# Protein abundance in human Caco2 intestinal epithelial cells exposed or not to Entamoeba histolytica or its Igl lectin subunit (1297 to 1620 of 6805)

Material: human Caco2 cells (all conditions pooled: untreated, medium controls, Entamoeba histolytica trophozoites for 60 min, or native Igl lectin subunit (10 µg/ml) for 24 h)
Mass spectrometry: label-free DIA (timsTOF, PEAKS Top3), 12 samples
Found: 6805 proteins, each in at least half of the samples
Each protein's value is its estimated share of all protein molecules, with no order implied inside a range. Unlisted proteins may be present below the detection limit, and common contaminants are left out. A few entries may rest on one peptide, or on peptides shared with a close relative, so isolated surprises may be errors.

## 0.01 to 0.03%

AAAS
ABCF1
ACADM
ACBD5
ACIN1
ACOT1
ACOT2
ADAR
ADSL
ADSS2
AHCYL1
AKR1B1
ALDH16A1
ALDH1A1
ALDH9A1
ANAPC7
ANXA1
ANXA7
AP1G1
AP3D1
ARGLU1
ARHGEF1
ARHGEF18
ARMC1
ARPC4
ASPH
ATG7
ATP1A2
ATP1A3
ATP6V1H
ATXN2
BCAT1
BCL2L13
BLTP3B
BPNT1
C2CD5
CAPZA2
CBL
CBX1
CCAR2
CCDC6
CD9
CDC23
CDK11A
CDK11B
CFAP298
CHCHD2P9
CHERP
CHMP5
CKAP5
CLEC16A
CLNS1A
CLTA
CNDP2
CNP
COA4
COG3
COG5
COPZ1
CPAP
CPPED1
CRLF3
CRNKL1
CRYZ
CSNK2B
CTPS1
CTSZ
CWC15
DCPS
DCTN5
DDX24
DDX49
DHTKD1
DHX35
DIAPH2
DLG5
DLST
DNAJC2
DNAJC7
DPYD
DUS1L
DUT
DYNLRB2
EFTUD2
EHBP1
EIF2B1
EIF3G
EIF3L
EIF4H
EIF5B
ELP2
EML2
EP400
ERAP1
ERO1A
ESYT2
EXOC5
EXOC7
FAHD2A
FAT1
FUBP3
FYN
GAB1
GCC2
GCSH
GLS
GLUL
GRB2
GRPEL1
GSS
GTF2I
HAT1
HAUS6
HDLBP
HELZ
HERC2
HEXIM1
HMGCR
HMMR
HNRNPA3
HNRNPCL1
HNRNPR
HNRNPUL1
HTATIP2
IDH2
IDI2
IFI35
IPO11
JUP
KAT8
KATNAL2
KDM2A
KIF4A
KIFBP
KIFC3
KLHL36
KPNA1
KPNA3
L1CAM
LIMA1
LYPLA2
MAN2A2
MAP4K4
MAP7
MAPK14
MAPKAPK2
METTL3
MFN1
MKLN1
MOCS3
MORF4L2
MRPL46
MSH2
MTCL1
MTR
MYH14
MYO1B
MYO1C
MYO5C
NAA15
NACA2
NAMPT
NANS
NAPG
NCAPD2
NDUFAB1
NDUFV1
NEDD8
NELFA
NEU1
NFYB
NOC2L
NOP56
NOPCHAP1
NPEPL1
NSUN5
NT5DC1
NT5DC2
NUDT21
NUP210
OSBPL10
OSBPL2
OXCT1
PAAF1
PACSIN2
PAF1
PANK4
PAPSS1
PC
PCNT
PDCD6IP
PDCL3
PDE5A
PDS5A
PEA15
PFDN1
PFDN4
PHLDB1
PI4KA
PIBF1
PICALM
PIK3C2A
PIK3CB
PITHD1
PLAA
PLCB3
PLOD3
PMM2
POF1B
POLR1A
POLR1B
POLR2G
POTEF
PPP1CA
PPP1CB
PRMT8
PRPF19
PRR32
PSMB6
PSMD9
PSME3
PTBP1
PTPA
PYCR3
RAB11A
RAB11B
RAB18
RAB1A
RAE1
RAP1GDS1
RCN1
RECQL
RECQL4
RHOA
RIDA
RPA2
RPA3
RPAP3
RPGR
RPL10A
RPL10L
RPL21
RPL24
RPL30
RPL35
RPL36
RPP40
RPS21
RPS27
RPS27L
RPS6KA3
RTL9
RTN4
SBDS
SCAMP4
SCP2
SEC23IP
SF3A1
SGTA
SH3BGRL
SH3PXD2A
SIRT1
SLC27A4
SLC2A3
SLC3A2
SLC7A1
SLIRP
SNRPB2
SNX6
SRP9
SRSF1
SSU72
STAG1
STAMBP
STAT1
STK10
SUGP1
SUMF2
SUMO1
SUPT16H
SUPT5H
SYMPK
TADA2B
TAOK1
TBC1D2
TBCD
TCOF1
TES
THOC6
THRAP3
TIGAR
TKFC
TLK1
TNK1
TP53BP1
TPP2
TPX2
TRIO
TRIP4
TRMT10C
TSG101
TTK
TTLL12
TXNRD1
UBE2H
UBE2Z
UBN2
UBR3
USO1
USP33
USP47
VBP1
VPS26B
VTI1B
WDR12
WDR5
WRN
WRNIP1
XPNPEP3
XRN1
ZBTB38
ZMYM4
ZNF318
ZWINT